# cioA – Cyanide insensitive terminal oxidase, Pseudomonas aeruginosa [G3XCW8]

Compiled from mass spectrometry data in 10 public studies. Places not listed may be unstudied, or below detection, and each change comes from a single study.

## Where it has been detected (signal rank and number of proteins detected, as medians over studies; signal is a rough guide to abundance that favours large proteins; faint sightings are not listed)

* pellicle biofilm — no. 560 of 1800 (1 study)
* cultured cells — no. 1300 of 3400 (6 studies, 210 to 2500)
* cultured cells (Pseudomonas aeruginosa with Pseudomonas phage WCHPA-P1) — no. 1600 of 3400 (1 study)

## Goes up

* Pseudomonas aeruginosa clinical isolate LESB58 grown in cation-adjusted Mueller-Hinton broth; hydrogen peroxide (2 h) vs untreated 2 h control: 3.4× (n=4)
* Pseudomonas aeruginosa clinical isolate LESB58 grown in cation-adjusted Mueller-Hinton broth; carbenicillin (4 h) vs untreated 4 h control: 1.5× (n=4)

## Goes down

* Pseudomonas aeruginosa clinical isolate LESB58 grown in cation-adjusted Mueller-Hinton broth; aztreonam (4 h) vs untreated 4 h control: 2.1× (n=4)
* Pseudomonas aeruginosa clinical isolate LESB58 grown in cation-adjusted Mueller-Hinton broth; piperacillin (4 h) vs untreated 4 h control: 1.8× (n=4)
* Pseudomonas aeruginosa cultured in LB medium to early stationary phase; oxaborole-resistant mutant 11 vs wild type: quantified only in Wild type (n=4)
* Pseudomonas aeruginosa UCBPP-PA14 cells in MOPS minimal medium; nutrient-replete growth vs 48 h nitrogen starvation: 11× (n=4)

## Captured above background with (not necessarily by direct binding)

* probe-labelled, biotin-enriched proteins from Pseudomonas aeruginosa PAO1 cells; heme probe IW02 vs DMSO: 8.7× (n=4)